RNASEK-C17orf49 readthrough (RNASEK-C17orf49) in Homo sapiens [H0YIS7]

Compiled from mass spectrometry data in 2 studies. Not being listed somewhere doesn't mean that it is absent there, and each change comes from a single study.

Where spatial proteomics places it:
nucleus | HEK293 cells

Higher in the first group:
human K029A melanoma cells | pitavastatin (24 h) vs DMSO, in BRAF-inhibitor resistant cells | 2× (n=3)
human K029A melanoma cells | chronic BRAF-inhibitor resistant vs parental, both DMSO-treated | 2.7× (n=3)

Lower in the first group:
human K029A melanoma cells | pitavastatin plus GGPP vs pitavastatin alone, in BRAF-inhibitor resistant cells | 2× (n=3)